**VIT_18s0001g13250 Thioredoxin in Vitis vinifera [A5AML5]**

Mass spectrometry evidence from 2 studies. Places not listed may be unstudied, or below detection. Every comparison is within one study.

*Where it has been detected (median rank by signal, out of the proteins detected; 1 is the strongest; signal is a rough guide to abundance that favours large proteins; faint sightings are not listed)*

* leaf petiole (Vitis vinifera with Grapevine red blotch virus); rank 390 of 4000 (1 study)
* leaf petiole; rank 530 of 3900 (1 study)
* leaf (Vitis vinifera with Grapevine red blotch virus); rank 1000 of 3000 (1 study)
* leaf; rank 1100 of 2900 (1 study)
* young leaf (Vitis vinifera with Grapevine red blotch virus); rank 1500 of 2400 (1 study)
* young leaf; rank 1600 of 2400 (1 study)

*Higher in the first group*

* veraison vs pre-veraison, in berry mesocarp of Niagara Rosada grapevine: 4.8-fold (n=3)
* post-veraison vs pre-veraison, in berry mesocarp of Niagara Rosada grapevine: 13-fold (n=3)
* post-veraison vs veraison, in berry mesocarp of Niagara Rosada grapevine: 2.4-fold (n=3)